**Homo sapiens PRLR Prolactin receptor**

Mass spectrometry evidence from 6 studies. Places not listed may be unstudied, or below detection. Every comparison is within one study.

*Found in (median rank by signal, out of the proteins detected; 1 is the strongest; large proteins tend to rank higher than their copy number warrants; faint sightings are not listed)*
- T47D cells  no. 3900 of 5900 (1 study)
- Huh7 cells  no. 7200 of 11000 (1 study)

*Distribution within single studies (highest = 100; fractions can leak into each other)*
- BT-549 cells 100, LCC2 cells 69, SK-BR-3 cells 44, HCC70 cells 38, down to HCC1569 cells 23
- T47D cells 100, HCC1419 cells 22, MDA-MB-157 cells 19, MCF7 cells 17, down to SUM149PT cells 9
- BT-549 cells 100, HCC2157 cells 60, SUM185PE cells 44, MDA-MB-453 cells 33, down to MDA-MB-231 cells 21

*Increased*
- human Huh7 hepatoma cells; 10 mM FAC vs untreated: 2.3x (n=4)
- human Huh7 hepatoma cells; 10 mM FAC with copper vs untreated: 1.7x (n=4)

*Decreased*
- human MCF7 breast cancer cells; co-culture with MDA-MB-231 cells (24 h, Transwell) vs culture alone: 1.3x (n=3)